== Harpin binding protein 1 (HrBP1) in Glycine max ==

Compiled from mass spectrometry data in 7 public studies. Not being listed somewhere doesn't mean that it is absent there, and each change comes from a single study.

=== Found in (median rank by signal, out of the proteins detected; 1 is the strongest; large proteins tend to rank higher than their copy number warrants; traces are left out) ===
- leaf | no. 200 of 1800 (4 studies, 160 to 320)
- leaf (Glycine max with Tetranychus urticae) | no. 170 of 840 (1 study)
- alternative protein food | no. 1300 of 4300 (1 study)
- radicle | no. 1600 of 3100 (1 study)
- root | no. 2500 of 5500 (1 study)